== Pleurotus ostreatus Thioredoxin domain-containing protein (PLEOSDRAFT_40885) ==

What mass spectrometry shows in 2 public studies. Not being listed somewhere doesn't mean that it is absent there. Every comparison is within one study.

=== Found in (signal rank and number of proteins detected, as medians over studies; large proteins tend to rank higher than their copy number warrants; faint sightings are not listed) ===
- cultured cells [rank 1400 of 3500 (2 studies, 920 to 1800)]

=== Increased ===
- xylose only vs glucose only as carbon source [Pleurotus ostreatus mycelium grown in submerged culture]: 2.2-fold (n=2)
- 70% glucose/30% xylose vs glucose only as carbon source [Pleurotus ostreatus mycelium grown in submerged culture]: 2.1-fold (n=2)
- 30% glucose/70% xylose vs glucose only as carbon source [Pleurotus ostreatus mycelium grown in submerged culture]: 2.1-fold (n=2)